## Duodenal metabolites in iron-loaded mice after 11 Gy total-body irradiation vs unirradiated iron-loaded mice

Mice were given intravenous iron dextran twice a week for two weeks to model transfusional iron overload. They then received 11 Gy total-body irradiation from a cesium-137 source in two fractions three hours apart. Duodenum was collected four days later and compared by positive-mode LC-MS with duodenum from iron-loaded mice that were not irradiated.

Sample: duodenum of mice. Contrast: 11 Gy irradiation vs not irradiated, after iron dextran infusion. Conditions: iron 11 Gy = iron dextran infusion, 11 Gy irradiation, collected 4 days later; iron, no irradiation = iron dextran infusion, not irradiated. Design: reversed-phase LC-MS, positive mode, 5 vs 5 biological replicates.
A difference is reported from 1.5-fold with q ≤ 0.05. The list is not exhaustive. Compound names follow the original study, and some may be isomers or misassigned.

Of 96 compounds compared, none was higher and 1 lower in “iron 11 Gy” than in “iron, no irradiation”.

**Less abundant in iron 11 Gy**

| metabolite | fold change | same direction in | q |
| --- | --- | --- | --- |
| N-Formylkynurenine | 6.1× | 5/5 | 0.02 |

N-formylkynurenine is the first intermediate of the kynurenine pathway of tryptophan breakdown, and its lower level suggests reduced tryptophan oxidation in the irradiated duodenum. It is a low-level signal that can also arise from non-enzymatic tryptophan oxidation.